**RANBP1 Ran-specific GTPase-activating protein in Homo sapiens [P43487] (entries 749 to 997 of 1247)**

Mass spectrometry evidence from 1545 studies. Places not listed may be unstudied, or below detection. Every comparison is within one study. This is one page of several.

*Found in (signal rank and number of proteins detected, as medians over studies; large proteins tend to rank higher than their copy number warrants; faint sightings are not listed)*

- HFF-1 cells (Homo sapiens with Human betaherpesvirus 5) [no. 1500 of 5100 (1 study)]
- left atrium [no. 1600 of 5300 (1 study)]
- stratum corneum [no. 1300 of 3500 (1 study)]
- renal proximal tubular epithelial cells [no. 1900 of 7500 (1 study)]
- iPSC-derived cortical neurons [no. 1600 of 5500 (2 studies, 350 to 2900)]
- renal proximal tubular epithelial cells (Homo sapiens with BK polyomavirus) [no. 1900 of 7500 (1 study)]
- hepatocytes [no. 1400 of 4100 (7 studies, 850 to 2800)]
- white matter [no. 1200 of 3100 (4 studies, 700 to 2500)]
- HFFF-TERT fibroblasts (Homo sapiens with Human betaherpesvirus 5) [no. 1800 of 7000 (2 studies, 1300 to 2400)]
- valve interstitial cells [no. 1900 of 7600 (1 study)]
- tear fluid and conjunctival cells [no. 730 of 1100 (1 study)]
- retinal pigment epithelium [no. 1900 of 7100 (1 study)]
- tumor [no. 1800 of 6200 (1 study)]
- hepatic stellate cells [no. 1800 of 6400 (1 study)]
- monocytes (Homo sapiens with Zika virus) [no. 1200 of 2800 (1 study)]
- pancreatic islets [no. 1500 of 4700 (3 studies, 650 to 2400)]
- colon mucosa [no. 1400 of 3700 (4 studies, 1000 to 1500)]
- terminal ileum [no. 880 of 1500 (1 study)]
- intracellular in epithelial cells (Pseudomonas aeruginosa with Homo sapiens) [no. 1500 of 4200 (1 study)]
- frontal cortex [no. 1400 of 3900 (4 studies, 880 to 2200)]
- mitral valve [no. 1200 of 3000 (1 study)]
- kidney cortex [no. 1600 of 4600 (2 studies, 970 to 2100)]
- dermal interstitial fluid [no. 820 of 1300 (1 study)]
- sonicate fluid [no. 990 of 1900 (2 studies, 580 to 1400)]
- hepatocyte spheroids [no. 1300 of 3200 (3 studies, 1300 to 1500)]
- drain fluid [no. 890 of 1500 (1 study)]
- cerebellum [no. 1400 of 3700 (5 studies, 950 to 1500)]
- SU.86.86 cells [no. 2100 of 7900 (1 study)]
- bone marrow plasma cells [no. 1500 of 3900 (1 study)]
- kidney tubules [no. 1600 of 5000 (1 study)]
- prostate tumor xenograft [no. 900 of 1500 (1 study)]
- urothelial cells (Homo sapiens with BK polyomavirus) [no. 2000 of 7500 (1 study)]
- surgical drain fluid [no. 970 of 1700 (1 study)]
- adipocytes [no. 1400 of 3700 (2 studies, 1000 to 1900)]
- intervertebral disc (Homo sapiens with Mycobacterium tuberculosis) [no. 880 of 1400 (1 study)]
- intervertebral disc [no. 880 of 1400 (1 study)]
- middle temporal gyrus [no. 1400 of 3200 (1 study)]
- astrocytes (Homo sapiens with Severe acute respiratory syndrome coronavirus 2) [no. 1800 of 5600 (1 study)]
- bile duct [no. 1600 of 4600 (1 study)]
- THP-1 macrophages (Homo sapiens with Vaccinia virus) [no. 2000 of 7200 (1 study)]
- skeletal muscle myotubes [no. 1400 of 3400 (2 studies, 1300 to 1500)]
- chorionic villi [no. 940 of 1500 (1 study)]
- sensorimotor cortex [no. 1400 of 3200 (1 study)]
- BJ fibroblasts [no. 1200 of 2500 (1 study)]
- D283 Med cells [no. 2400 of 9600 (1 study)]
- outer annulus fibrosus [no. 960 of 1500 (1 study)]
- endometrial stromal cells [no. 880 of 1300 (1 study)]
- brainstem [no. 1600 of 4000 (1 study)]
- rectal cancer [no. 1600 of 4000 (1 study)]
- SCC-25 cells [no. 1400 of 3300 (1 study)]
- pancreatic neuroendocrine neoplasm [no. 2100 of 7000 (1 study)]
- intermediate monocytes [no. 1600 of 4100 (1 study)]
- glomerulus [no. 1300 of 2500 (2 studies, 630 to 1900)]
- kidney tubulointerstitium [no. 2100 of 6800 (1 study)]
- synovial membrane [no. 2100 of 7000 (1 study)]
- heart [no. 1500 of 3500 (4 studies, 1100 to 2100)]
- visceral adipose tissue [no. 1200 of 2300 (3 studies, 960 to 1400)]
- BPH1 cells [no. 1000 of 1600 (1 study)]
- myocardium [no. 2000 of 6000 (1 study)]
- kidney [no. 1500 of 3200 (7 studies, 590 to 2400)]
- honeycomb cyst airway [no. 1600 of 3500 (1 study)]
- temporal artery [no. 1700 of 4200 (1 study)]
- astrocytes (Homo sapiens with Human immunodeficiency virus 1 with Severe acute respiratory syndrome coronavirus 2) [no. 2000 of 5600 (1 study)]
- 1411H cells [no. 1200 of 2100 (1 study)]
- urothelial tumor cells [no. 1600 of 3700 (1 study)]
- midbrain organoids [no. 1800 of 4400 (2 studies, 600 to 2900)]
- left ventricle [no. 1900 of 5000 (5 studies, 1300 to 2400)]
- oocytes [no. 1200 of 1900 (1 study)]
- Patu-T cells [no. 1400 of 2800 (1 study)]
- heart left ventricle [no. 2000 of 5500 (3 studies, 1500 to 2800)]
- uterine fluid [no. 1300 of 2400 (1 study)]
- pancreatic stroma [no. 1300 of 2000 (1 study)]
- craniopharyngioma [no. 2100 of 5300 (1 study)]
- epidermal keratinocytes [no. 1600 of 2900 (3 studies, 460 to 2100)]
- exocrine pancreas parenchyma [no. 1500 of 2500 (1 study)]
- KYSE-270 cells [no. 2700 of 8300 (1 study)]
- proximal tubular epithelial cells [no. 2400 of 6400 (1 study)]
- urothelial tumoroids [no. 1900 of 3800 (1 study)]
- MKN45 cells [no. 1500 of 2400 (1 study)]
- meninges [no. 1600 of 2800 (2 studies, 1200 to 2100)]
- right atrium [no. 2300 of 5200 (2 studies, 1600 to 2900)]
- skeletal muscle [no. 1700 of 2800 (10 studies, middle half 1100 to 1900)]
- occipital artery [no. 2100 of 4200 (1 study)]
- carotid artery [no. 1500 of 2200 (1 study)]
- fibroblasts (Homo sapiens with Human betaherpesvirus 5) [no. 2700 of 6900 (1 study)]
- liver spheroids [no. 2500 of 5900 (1 study)]
- small airway [no. 1700 of 2600 (1 study)]
- adrenal medulla [no. 1600 of 2400 (1 study)]
- myospheres [no. 1700 of 2500 (1 study)]
- iPSC-derived cardioids [no. 2300 of 4600 (1 study)]
- macrophages [no. 2100 of 3600 (2 studies, 1800 to 2400)]
- retina [no. 2200 of 4100 (2 studies, 1100 to 3300)]
- placenta barrier model [no. 3000 of 7000 (1 study)]
- nasal mucosa [no. 2300 of 4000 (1 study)]
- right atrial appendage [no. 2300 of 3900 (1 study)]
- interventricular septum [no. 2800 of 5400 (1 study)]
- TIG-3 cells [no. 3300 of 6700 (1 study)]
- N/TERT-1 keratinocytes [no. 3500 of 6900 (1 study)]
- pleura [no. 3200 of 5500 (1 study)]
- soleus muscle [no. 3600 of 5800 (1 study)]

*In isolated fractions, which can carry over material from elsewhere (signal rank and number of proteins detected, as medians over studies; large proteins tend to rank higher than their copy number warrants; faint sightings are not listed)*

- K562 cells, lysosomal insoluble fraction [no. 64 of 3600 (1 study)]
- HEK293F cells, cytoplasm [no. 120 of 5700 (1 study)]
- MDA-MB-231 cells, cytosol [no. 110 of 4200 (1 study)]
- HEK293 cells, cytosol [no. 86 of 2200 (2 studies, 64 to 110)]
- HD-MB03 cells, nucleus [no. 90 of 2200 (1 study)]
- naive pluripotent stem cells, chromatin [no. 150 of 5600 (1 study)]
- NGP cells, plasma membrane [no. 160 of 5500 (1 study)]
- HEK293F cells, cytosol [no. 130 of 2900 (1 study)]
- HEK293 cells, exported nanoparticle-condensate complexes [no. 120 of 2500 (1 study)]
- NB-EBC1 cells, plasma membrane [no. 170 of 5000 (1 study)]
- MDS-L cells, nucleus [no. 120 of 2400 (1 study)]
- iPSC-derived motor neurons, synaptosomes [no. 140 of 3300 (1 study)]
- HCT116 cells, cytoplasm [no. 160 of 3200 (1 study)]
- 16HBE14o- cells, microvesicles [no. 170 of 3800 (1 study)]
- BLaER1 cells, chromatin [no. 200 of 4800 (1 study)]
- neuroblastoma tumoroids, culture medium [no. 110 of 1200 (1 study)]
- HEK293 cells, soluble fraction [no. 210 of 4300 (1 study)]
- BEAS-2B cells, cytoplasm [no. 200 of 3800 (1 study)]
- brain microvascular endothelial cells, culture medium [no. 130 of 1700 (1 study)]
- IMR-5 cells, plasma membrane [no. 220 of 4500 (1 study)]
- MIA PaCa-2 cells, soluble fraction [no. 150 of 2000 (1 study)]
- HEK293 cells, nucleoplasm [no. 200 of 3700 (2 studies, 84 to 320)]
- HEK293 cells, culture medium [no. 170 of 2500 (1 study)]
- Kelly cells, plasma membrane [no. 200 of 3400 (1 study)]
- K562 cells, NP-40-soluble fraction [no. 260 of 5400 (1 study)]
- 16HBE14o- cells, microvesicles (Homo sapiens with Mycobacteroides abscessus) [no. 240 of 4500 (1 study)]
- THP-1 cells, culture medium [no. 160 of 2000 (1 study)]
- apoptotic bodies, extracellular vesicles [no. 180 of 2200 (1 study)]
- neuroblastoma xenograft, plasma membrane [no. 240 of 4300 (1 study)]
- NBL-S cells, plasma membrane [no. 270 of 4800 (1 study)]
- SH-SY5Y cells, plasma membrane [no. 280 of 4600 (1 study)]
- OE21 cells, culture medium [no. 150 of 1200 (1 study)]
- NLF cells, plasma membrane [no. 290 of 4300 (1 study)]
- K562 cells, extracellular vesicles [no. 190 of 1700 (2 studies, 150 to 230)]
- SK-OV-3 cells, extracellular vesicles [no. 160 of 1200 (1 study)]
- SK-N-BE(2)-C cells, plasma membrane [no. 320 of 4900 (1 study)]
- SW480 cells, culture medium [no. 340 of 5100 (1 study)]
- frontal cortex, sarkosyl-insoluble fraction [no. 230 of 2100 (1 study)]
- C-33 A cells, cytoplasm [no. 240 of 2300 (1 study)]
- fetal cortex cerebroids, cellular CHAPS-soluble fraction [no. 270 of 2700 (1 study)]
- kidney organoids, cellular fraction [no. 360 of 4100 (1 study)]
- KG-1a cells, SMA-resistant membranes [no. 290 of 2700 (1 study)]
- MEG-01 cells, secretome [no. 280 of 2300 (1 study)]
- MIA PaCa-2 cells, culture medium [no. 300 of 2600 (2 studies, 200 to 400)]
- HS-5 cells, culture medium [no. 260 of 1900 (1 study)]
- K562 cells, mitochondria insoluble fraction [no. 310 of 2700 (1 study)]
- BEAS-2B cells, nucleus [no. 360 of 3600 (1 study)]
- SiHa cells, cytoplasm [no. 280 of 2200 (1 study)]
- HIPEC cells, extracellular vesicles (Homo sapiens with Human betaherpesvirus 5) [no. 290 of 2300 (1 study)]
- fibroblasts, cytosol (Homo sapiens with Murine respirovirus) [no. 480 of 5900 (1 study)]
- HEK293F cells, nucleus [no. 460 of 5100 (1 study)]
- vascular smooth muscle cells, extracellular vesicles [no. 410 of 3900 (1 study)]
- LoVo cells, culture medium [no. 300 of 2100 (1 study)]
- SU-DHL-5 cells, chromatin [no. 380 of 3400 (1 study)]
- HT-29 cells, culture medium [no. 320 of 2200 (1 study)]
- fibroblasts, cytosol [no. 530 of 6100 (1 study)]
- U937 cells, culture medium [no. 310 of 2100 (1 study)]
- Caco-2 cells, culture medium [no. 320 of 2000 (1 study)]
- colorectal cancer organoids, culture medium [no. 430 of 3700 (1 study)]
- HEK293F cells, microsomes [no. 420 of 3500 (1 study)]
- prostate cancer cells, culture medium [no. 430 of 3600 (2 studies, 160 to 710)]
- Expi293F cells, extracellular vesicles [no. 390 of 2900 (1 study)]
- HCT116 cells, membranes [no. 460 of 3800 (1 study)]
- RPE1 cells, DNA-protein cross-links [no. 350 of 2200 (1 study)]
- tumoroids, culture medium [no. 200 of 760 (1 study)]
- LS1034 cells, culture medium [no. 570 of 5700 (1 study)]
- HaCaT cells, culture medium [no. 270 of 1300 (1 study)]
- breast cancer cell lines, culture medium [no. 290 of 1500 (1 study)]
- MOLM-14 cells, extracellular vesicles [no. 410 of 2800 (1 study)]
- BxPC-3 cells, extracellular vesicles (Homo sapiens with Rattus norvegicus) [no. 240 of 960 (1 study)]
- RKO cells, culture medium [no. 360 of 2200 (1 study)]
- COLO 205 cells, culture medium [no. 370 of 2200 (1 study)]
- 16HBE14o- cells, extracellular vesicles [no. 270 of 1200 (1 study)]
- LAPC-4 cells, extracellular vesicles [no. 590 of 5600 (1 study)]
- U2OS cells, nucleus [no. 440 of 3100 (1 study)]
- neutrophils, cytosol [no. 310 of 1500 (1 study)]
- pancreatic cancer stem cells, culture medium [no. 300 of 1400 (1 study)]
- HepG2 cells, culture medium [no. 270 of 1100 (1 study)]
- HT-29 cells, extracellular vesicles [no. 390 of 2300 (1 study)]
- glioblastoma cells, culture medium [no. 390 of 2300 (2 studies, 380 to 400)]
- HIPEC cells, extracellular vesicles [no. 380 of 2200 (1 study)]
- fibroblasts, culture medium [no. 300 of 1300 (1 study)]
- pancreatic ductal adenocarcinoma cells, secretome [no. 460 of 3100 (1 study)]
- engineered vascular tissue, soluble extract [no. 740 of 8100 (1 study)]
- lung cancer cell lines, culture medium [no. 530 of 4100 (1 study)]
- HCT116 cells, nucleus [no. 500 of 3500 (1 study)]
- Huh7 cells, culture medium [no. 320 of 1400 (1 study)]
- blood plasma, depleted of abundant proteins [no. 360 of 1800 (2 studies, 310 to 410)]
- HEK293 cells, mitochondria [no. 710 of 6900 (3 studies, 550 to 1400)]
- HEK293T cells, gel filtration complex fractions [no. 340 of 1500 (1 study)]
- K562 cells, lysosomes [no. 540 of 3700 (1 study)]
- MDA-MB-231 cells, culture medium [no. 450 of 2500 (2 studies, 360 to 540)]
- DOK cells, migrasomes [no. 440 of 2300 (1 study)]
- KU812 cells, RNA-binding proteome [no. 340 of 1400 (1 study)]
- U2OS cells, mitochondria-enriched membranes [no. 580 of 3900 (1 study)]
- BxPC-3 cells, culture medium [no. 470 of 2600 (1 study)]
- HEK293T cells, extracellular vesicles [no. 450 of 2300 (4 studies, 290 to 490)]
- K562 cells, mitochondria soluble fraction [no. 440 of 2200 (1 study)]
- pancreatic cancer cell lines, culture medium [no. 520 of 2900 (2 studies, 510 to 530)]
- H1975 cells, culture medium [no. 330 of 1200 (1 study)]
- HEK293T cells, lysosomes [no. 510 of 2700 (1 study)]
- colorectal cancer cell lines, culture medium [no. 620 of 4100 (1 study)]
- kidney organoids, extracellular matrix [no. 580 of 3500 (1 study)]
- JEG-3 cells, extracellular vesicles (Homo sapiens with Zika virus) [no. 400 of 1600 (1 study)]
- HEK293F cells, sucrose cushion pellet [no. 440 of 2000 (1 study)]
- HEK293 cells, nucleus [no. 350 of 1200 (1 study)]
- HEK293T cells, mitochondria [no. 530 of 2800 (2 studies, 270 to 780)]
- iPSC-derived astrocytes, extracellular vesicles (Homo sapiens with JC polyomavirus) [no. 610 of 3600 (1 study)]
- Huh7 cells, cytoplasm [no. 760 of 5700 (1 study)]
- Ewing sarcoma xenograft tumors, plasma membrane (Homo sapiens with Mus musculus) [no. 440 of 1800 (1 study)]
- T128 cells, cell surface [no. 540 of 2800 (1 study)]
- HEK293T cells, culture medium [no. 410 of 1600 (1 study)]
- SH-SY5Y cells, extracellular neuromelanin-like granules [no. 460 of 1900 (1 study)]
- iPSC-derived astrocytes, culture medium [no. 590 of 3100 (1 study)]
- pancreatic cancer cell lines, cell surface [no. 630 of 3600 (1 study)]
- HEK293T cells, FUS droplets [no. 530 of 2400 (1 study)]
- foreskin fibroblasts, cytoplasm [no. 830 of 5900 (1 study)]
- AC16 cells, extracellular vesicles [no. 490 of 2000 (1 study)]
- PANC-1 cells, culture medium [no. 580 of 2800 (1 study)]
- MDA-MB-231 cells, extracellular vesicles [no. 510 of 2100 (1 study)]
- iPSC-derived cardiomyocytes, culture medium [no. 440 of 1500 (1 study)]
- induced pluripotent stem cells, mitochondria-enriched membranes [no. 650 of 3300 (1 study)]
- iPSC-derived astrocytes, extracellular vesicles [no. 680 of 3600 (1 study)]
- KE-37 cells, centrosomes [no. 620 of 3000 (1 study)]
- HCT116 cells, culture medium [no. 560 of 2400 (2 studies, 550 to 570)]
- fetal cortex cerebroids, soluble ECM fraction [no. 610 of 2800 (1 study)]
- Jurkat cells, extracellular vesicles [no. 740 of 4100 (2 studies, 570 to 920)]
- 3D bone model, culture medium [no. 560 of 2300 (1 study)]
- induced pluripotent stem cells, culture medium [no. 470 of 1600 (1 study)]
- SUIT-2 cells, culture medium [no. 520 of 1900 (1 study)]
- LoVo cells, extracellular vesicles [no. 530 of 2000 (1 study)]
- umbilical vein endothelial cells, mitochondria (Homo sapiens with Acinetobacter baumannii) [no. 610 of 2600 (1 study)]
- myotubes, culture medium [no. 600 of 2500 (1 study)]
- SK-N-AS cells, plasma membrane [no. 800 of 4400 (1 study)]
- cancer-associated fibroblasts, culture medium [no. 790 of 4100 (1 study)]
- HUVEC, culture medium [no. 700 of 3100 (1 study)]
- pancreatic stellate cells, culture medium [no. 580 of 2100 (1 study)]
- brain microvascular endothelial cells, extracellular vesicles [no. 680 of 2900 (1 study)]
- WI-26 fibroblasts, culture medium [no. 560 of 2000 (1 study)]
- HBEC34-KT cells, culture medium [no. 910 of 5000 (1 study)]
- engineered vascular tissue, ECM-enriched extract (guanidine) [no. 1100 of 7800 (1 study)]
- IMR-90 cells, insoluble fraction [no. 1100 of 7300 (1 study)]
- seminal plasma, extracellular vesicles [no. 610 of 2200 (1 study)]
- trophectoderm stem cells, extracellular vesicles [no. 620 of 2300 (1 study)]
- COLO 205 cells, extracellular vesicles [no. 610 of 2100 (1 study)]
- L363 cells, cell surface [no. 730 of 3000 (1 study)]
- cerebral cortex, synaptoneurosomes [no. 1000 of 5400 (1 study)]
- fibroblasts, mitochondria-enriched membranes [no. 780 of 3100 (1 study)]
- H1299 cells, nuclear inclusions [no. 820 of 3300 (1 study)]